I1LTI8 IspG TIM-barrel domain-containing protein in Glycine max

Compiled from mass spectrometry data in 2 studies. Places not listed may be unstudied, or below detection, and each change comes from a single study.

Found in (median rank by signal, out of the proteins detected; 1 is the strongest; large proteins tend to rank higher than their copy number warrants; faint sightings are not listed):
leaf | #520 of 1800 (1 study)
seed | #2500 of 3500 (1 study)

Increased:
first trifoliate leaves of soybean (Williams 82) seedlings grown hydroponically; low phosphate vs high phosphate: 3.7-fold (n=3)